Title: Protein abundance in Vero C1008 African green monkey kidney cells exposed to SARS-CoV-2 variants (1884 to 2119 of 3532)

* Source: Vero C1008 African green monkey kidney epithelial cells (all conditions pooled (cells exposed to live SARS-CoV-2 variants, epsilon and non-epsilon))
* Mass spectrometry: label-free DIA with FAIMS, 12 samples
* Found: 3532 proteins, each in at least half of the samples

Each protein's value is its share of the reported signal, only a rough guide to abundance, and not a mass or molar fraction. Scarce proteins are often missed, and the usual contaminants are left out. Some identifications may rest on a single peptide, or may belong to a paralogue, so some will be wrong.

gene,description,abundance (ppm),detected_in
ATP5F1D,"ATP synthase F(1) complex subunit delta, mitochondrial",45,12/12
CNOT9,CCR4-NOT transcription complex subunit 9,45,12/12
PIP4K2C,Phosphatidylinositol 5-phosphate 4-kinase type-2 gamma,45,12/12
PPP1R7,Protein phosphatase 1 regulatory subunit 7,45,12/12
CCDC134,Coiled-coil domain-containing protein 134,45,12/12
MAP2K2,Dual specificity mitogen-activated protein kinase kinase 2,45,12/12
CRIP2,Cysteine-rich protein 2,44,12/12
SRP54,Signal recognition particle subunit SRP54,44,12/12
PTGR3,Prostaglandin reductase 3,44,11/12
MRPS27,Small ribosomal subunit protein mS27,44,12/12
VPS51,Vacuolar protein sorting-associated protein 51 homolog,44,12/12
PNKP,Bifunctional polynucleotide phosphatase/kinase,44,12/12
PTPN11,Tyrosine-protein phosphatase non-receptor type 11,44,12/12
RBM47,RNA-binding protein 47,44,12/12
COPS6,COP9 signalosome complex subunit 6,44,12/12
CYC1,"Cytochrome c1, heme protein, mitochondrial",44,12/12
UBQLN2,Ubiquilin-2,44,12/12
NAT10,RNA cytidine acetyltransferase,44,12/12
DDX47,Probable ATP-dependent RNA helicase DDX47,44,12/12
SH3GL1,Endophilin-A2,44,12/12
CIAO1,Probable cytosolic iron-sulfur protein assembly protein CIAO1,44,12/12
AASDHPPT,L-aminoadipate-semialdehyde dehydrogenase-phosphopantetheinyl transferase,44,12/12
MRPS23,Small ribosomal subunit protein mS23,44,12/12
CDKAL1,Threonylcarbamoyladenosine tRNA methylthiotransferase,44,10/12
TNPO3,Transportin-3,44,12/12
DCUN1D1,DCN1-like protein 1,44,12/12
KPNA4,Importin subunit alpha-3,44,12/12
CUL1,Cullin-1,44,12/12
ARF6,ADP-ribosylation factor 6,44,12/12
LGALS9,Galectin-9,44,12/12
TOR2A,Torsin-2A,44,12/12
MDP1,Magnesium-dependent phosphatase 1,44,12/12
CWC27,Spliceosome-associated protein CWC27 homolog,44,12/12
SSNA1,Microtubule nucleation factor SSNA1,44,12/12
COG5,Conserved oligomeric Golgi complex subunit 5,43,12/12
NEK7/NEK6,Serine/threonine-protein kinase Nek7,43,12/12
DFFA,DNA fragmentation factor subunit alpha,43,12/12
SETD3,Actin-histidine N-methyltransferase,43,12/12
EIF2A,Eukaryotic translation initiation factor 2A,43,11/12
PLPBP,Pyridoxal phosphate homeostasis protein,43,12/12
TOP1,DNA topoisomerase 1,43,12/12
ZFR,Zinc finger RNA-binding protein,43,12/12
EIF2B5,Translation initiation factor eIF2B subunit epsilon,43,12/12
BST1,ADP-ribosyl cyclase/cyclic ADP-ribose hydrolase 2,43,12/12
DCPS,m7GpppX diphosphatase,43,12/12
SLC25A40,Mitochondrial glutathione transporter SLC25A40,43,12/12
NOB1,RNA-binding protein NOB1,43,12/12
LPP,Lipoma-preferred partner,43,12/12
ABR,Active breakpoint cluster region-related protein,43,12/12
PARD3,Partitioning defective 3 homolog,43,12/12
SAAL1,Protein SAAL1,43,12/12
COX6B1,Cytochrome c oxidase subunit 6B1,43,11/12
EIF4B,Eukaryotic translation initiation factor 4B,43,12/12
HTT,Huntingtin,43,12/12
SAMD4B,Protein Smaug homolog 2,43,12/12
WASHC4,WASH complex subunit 4,43,12/12
TPD52L1,Tumor protein D53,43,11/12
ELP1,Elongator complex protein 1,42,12/12
NIFK,MKI67 FHA domain-interacting nucleolar phosphoprotein,42,12/12
COX5A,"Cytochrome c oxidase subunit 5A, mitochondrial",42,12/12
AHNAK2,Protein AHNAK2,42,12/12
PRPF38A,Pre-mRNA-splicing factor 38A,42,12/12
NUB1,NEDD8 ultimate buster 1,42,12/12
UBE2I,SUMO-conjugating enzyme UBC9,42,12/12
HLA-A,"HLA class I histocompatibility antigen, A alpha chain",42,12/12
ACOT13,Acyl-coenzyme A thioesterase 13,42,12/12
RAB3IP,Rab-3A-interacting protein,42,12/12
SAP30BP,SAP30-binding protein,42,12/12
BYSL,Bystin,42,12/12
PRRC1,Protein PRRC1,42,12/12
EXOSC7,Exosome complex component RRP42,42,12/12
CFL2,Cofilin-2,42,12/12
NUDT16L1,Tudor-interacting repair regulator protein,42,12/12
MRPL17,Large ribosomal subunit protein bL17m,42,12/12
PAXX,Protein PAXX,42,12/12
EXOC2,Exocyst complex component 2,42,12/12
COG2,Conserved oligomeric Golgi complex subunit 2,41,12/12
CAV1,Caveolin-1,41,12/12
KIF13B,Kinesin-like protein KIF13B,41,12/12
LUC7L3,Luc7-like protein 3,41,12/12
UGP2,UTP--glucose-1-phosphate uridylyltransferase,41,12/12
ALDH5A1,"Succinate-semialdehyde dehydrogenase, mitochondrial",41,12/12
RFC5,Replication factor C subunit 5,41,12/12
TMEM106B,Transmembrane protein 106B,41,11/12
RNASET2,Ribonuclease T2,41,11/12
NIT1,Deaminated glutathione amidase,41,12/12
NXF1,Nuclear RNA export factor 1,41,12/12
BLVRB,Flavin reductase (NADPH),41,12/12
D2HGDH,"D-2-hydroxyglutarate dehydrogenase, mitochondrial",41,12/12
SH3BGRL2,SH3 domain-binding glutamic acid-rich-like protein 2,41,12/12
CEP170,Centrosomal protein of 170 kDa,41,12/12
CAPRIN1,Caprin-1,41,12/12
ZNF638,Zinc finger protein 638,41,12/12
MRPL10,Large ribosomal subunit protein uL10m,41,12/12
AQR,RNA helicase aquarius,41,12/12
FIS1,Mitochondrial fission 1 protein,41,12/12
CSK,Tyrosine-protein kinase CSK,41,12/12
PCF11,Pre-mRNA cleavage complex 2 protein Pcf11,41,11/12
CCDC22,Coiled-coil domain-containing protein 22,41,12/12
HSD17B8,(3R)-3-hydroxyacyl-CoA dehydrogenase,41,12/12
NAGLU,Alpha-N-acetylglucosaminidase,41,12/12
POFUT2,GDP-fucose protein O-fucosyltransferase 2,41,12/12
KRR1,KRR1 small subunit processome component homolog,41,12/12
MAGED2,Melanoma-associated antigen D2,41,10/12
DIS3,Exosome complex exonuclease RRP44,41,12/12
CIAPIN1,Anamorsin,41,12/12
GSK3B,Glycogen synthase kinase-3 beta,41,12/12
DDX10,Probable ATP-dependent RNA helicase DDX10,41,12/12
SUN2,SUN domain-containing protein 2,41,12/12
CCNH,Cyclin-H,41,12/12
SEC16A,Protein transport protein Sec16A,41,12/12
SH3BGRL,Adapter SH3BGRL,41,12/12
ABCC1,Multidrug resistance-associated protein 1,41,12/12
CYTH2,Cytohesin-2,40,12/12
EHHADH,Peroxisomal bifunctional enzyme,40,12/12
NGLY1,Peptide-N(4)-(N-acetyl-beta-glucosaminyl)asparagine amidase,40,12/12
RPL39/RPL39P5,Large ribosomal subunit protein eL39,40,12/12
UTP14A,U3 small nucleolar RNA-associated protein 14 homolog A,40,12/12
NAA15,"N-alpha-acetyltransferase 15, NatA auxiliary subunit",40,12/12
STRIP1,Striatin-interacting protein 1,40,12/12
BCKDHA,"2-oxoisovalerate dehydrogenase subunit alpha, mitochondrial",40,12/12
GNE,Bifunctional UDP-N-acetylglucosamine 2-epimerase/N-acetylmannosamine kinase,40,12/12
TRIP10,Cdc42-interacting protein 4,40,12/12
BABAM2,BRISC and BRCA1-A complex member 2,40,12/12
FNDC3A,Fibronectin type-III domain-containing protein 3A,40,12/12
UBE3C,Ubiquitin-protein ligase E3C,40,12/12
CHID1,Chitinase domain-containing protein 1,40,12/12
RPAP1,RNA polymerase II-associated protein 1,40,12/12
POLR1A,DNA-directed RNA polymerase I subunit RPA1,40,12/12
LSM12,Protein LSM12,40,12/12
OGT,UDP-N-acetylglucosamine--peptide N-acetylglucosaminyltransferase 110 kDa subunit,40,12/12
JUP/CTNNB1,Junction plakoglobin,40,11/12
PTGR1,Prostaglandin reductase 1,40,12/12
TWF2,Twinfilin-2,40,12/12
OSBP,Oxysterol-binding protein 1,40,12/12
LGALSL,Galectin-related protein,40,12/12
FSTL1,Follistatin-related protein 1,40,12/12
LRRC8E,Volume-regulated anion channel subunit LRRC8E,40,12/12
IRGQ,Immunity-related GTPase family Q protein,40,12/12
RPS24,Small ribosomal subunit protein eS24,40,12/12
GTF2A1,Transcription initiation factor IIA subunit 1,40,12/12
GOLPH3,Golgi phosphoprotein 3,39,12/12
ARHGEF7,Rho guanine nucleotide exchange factor 7,39,12/12
RAP2B,Ras-related protein Rap-2b,39,12/12
MRPL3,Large ribosomal subunit protein uL3m,39,9/12
FDPS,Farnesyl pyrophosphate synthase,39,12/12
ANKRD17/ANKHD1,Ankyrin repeat domain-containing protein 17,39,12/12
NIT2,Omega-amidase NIT2,39,12/12
BCKDHB,"2-oxoisovalerate dehydrogenase subunit beta, mitochondrial",39,12/12
RPRD1A,Regulation of nuclear pre-mRNA domain-containing protein 1A,39,12/12
TEX10,Testis-expressed protein 10,39,12/12
MTPAP,"Poly(A) RNA polymerase, mitochondrial",39,12/12
SYNGR1,Synaptogyrin-1,39,12/12
VPS18,Vacuolar protein sorting-associated protein 18 homolog,39,10/12
HOGA1,"4-hydroxy-2-oxoglutarate aldolase, mitochondrial",39,12/12
RHOG,Rho-related GTP-binding protein RhoG,39,12/12
DPM1,Dolichol-phosphate mannosyltransferase subunit 1,39,12/12
SERPINI1,Neuroserpin,39,11/12
TM9SF2,Transmembrane 9 superfamily member 2,39,12/12
GOPC,Golgi-associated PDZ and coiled-coil motif-containing protein,38,12/12
VCAN,Versican core protein,38,11/12
MOB3A,MOB kinase activator 3A,38,12/12
SF3B6,Splicing factor 3B subunit 6,38,12/12
NIF3L1,NIF3-like protein 1,38,12/12
HPS5,BLOC-2 complex member HPS5,38,12/12
PFDN5,Prefoldin subunit 5,38,12/12
EBNA1BP2,Probable rRNA-processing protein EBP2,38,12/12
CSNK2A2,Casein kinase II subunit alpha',38,12/12
INTS3,Integrator complex subunit 3,38,12/12
EPS15L1,Epidermal growth factor receptor substrate 15-like 1,38,12/12
NDUFAB1,"Acyl carrier protein, mitochondrial",38,12/12
TSG101,Tumor susceptibility gene 101 protein,38,12/12
PRAF2,PRA1 family protein 2,38,12/12
AKT1S1,Proline-rich AKT1 substrate 1,38,12/12
GNL1,Guanine nucleotide-binding protein-like 1,38,12/12
ASNS,Asparagine synthetase [glutamine-hydrolyzing],38,12/12
POFUT1,GDP-fucose protein O-fucosyltransferase 1,38,12/12
ELMO2,Engulfment and cell motility protein 2,38,12/12
TMEM214,Transmembrane protein 214,38,12/12
PCCB,"Propionyl-CoA carboxylase beta chain, mitochondrial",38,12/12
SMU1,WD40 repeat-containing protein SMU1,38,12/12
OSBPL8,Oxysterol-binding protein-related protein 8,38,12/12
EMC6,ER membrane protein complex subunit 6,38,10/12
FKBP11,Peptidyl-prolyl cis-trans isomerase FKBP11,38,12/12
PACSIN3,Protein kinase C and casein kinase substrate in neurons protein 3,38,12/12
PLD3,5'-3' exonuclease PLD3,37,11/12
FAM120C/FAM120A,Constitutive coactivator of PPAR-gamma-like protein 2,37,12/12
EXOC1,Exocyst complex component 1,37,12/12
SRPK2,SRSF protein kinase 2,37,12/12
MIPEP,Mitochondrial intermediate peptidase,37,12/12
MAP2K3,Dual specificity mitogen-activated protein kinase kinase 3,37,12/12
CHRAC1,Chromatin accessibility complex protein 1,37,12/12
ZC3H18,Zinc finger CCCH domain-containing protein 18,37,12/12
NME3,Nucleoside diphosphate kinase 3,37,12/12
IMPA1,Inositol monophosphatase 1,37,12/12
EIF2D,Eukaryotic translation initiation factor 2D,37,12/12
C15orf40,UPF0235 protein C15orf40,37,12/12
RRM2B,Ribonucleoside-diphosphate reductase subunit M2 B,37,12/12
EMC4,ER membrane protein complex subunit 4,37,12/12
ACP2,Lysosomal acid phosphatase,37,12/12
COMMD5,COMM domain-containing protein 5,37,12/12
ABCB8,Mitochondrial potassium channel ATP-binding subunit,37,10/12
BACC1,BPTF-associated chromatin complex component 1,37,12/12
SEPHS1,"Selenide, water dikinase 1",37,12/12
P3H1,Prolyl 3-hydroxylase 1,36,12/12
ATL2,Atlastin-2,36,12/12
ARL8B,ADP-ribosylation factor-like protein 8B,36,12/12
ADSL,Adenylosuccinate lyase,36,12/12
ABRAXAS2,BRISC complex subunit Abraxas 2,36,12/12
HSPA13,Heat shock 70 kDa protein 13,36,12/12
DCLK1,Serine/threonine-protein kinase DCLK1,36,12/12
SAP18,Histone deacetylase complex subunit SAP18,36,12/12
AP1S1,AP-1 complex subunit sigma-1A,36,12/12
MYO18A,Unconventional myosin-XVIIIa,36,12/12
BOLA2,BolA-like protein 2,36,12/12
ZC3HC1,Zinc finger C3HC-type protein 1,36,12/12
WDR12,Ribosome biogenesis protein WDR12,36,12/12
PURB,Transcriptional regulator protein Pur-beta,36,12/12
SEPTIN10,Septin-10,36,12/12
TBC1D9B,TBC1 domain family member 9B,36,12/12
SMARCE1,SWI/SNF-related matrix-associated actin-dependent regulator of chromatin subfamily E member 1,36,12/12
PRPF3,U4/U6 small nuclear ribonucleoprotein Prp3,36,12/12
STAMBPL1,AMSH-like protease,36,12/12
RNF126,E3 ubiquitin-protein ligase RNF126,36,12/12
MVK,Mevalonate kinase,36,12/12
KPNA1,Importin subunit alpha-5,36,12/12
UBA7,Ubiquitin-like modifier-activating enzyme 7,36,12/12
KDM1A,Lysine-specific histone demethylase 1A,36,12/12
PDE6D,"Retinal rod rhodopsin-sensitive cGMP 3',5'-cyclic phosphodiesterase subunit delta",36,12/12
THNSL2,Threonine synthase-like 2,36,12/12
NUP188,Nucleoporin NUP188,36,12/12
NEU1,Sialidase-1,35,11/12
GET4,Golgi to ER traffic protein 4 homolog,35,12/12
TMX4,Thioredoxin-related transmembrane protein 4,35,12/12
LEMD2,LEM domain-containing protein 2,35,12/12
SLC27A1,Long-chain fatty acid transport protein 1,35,12/12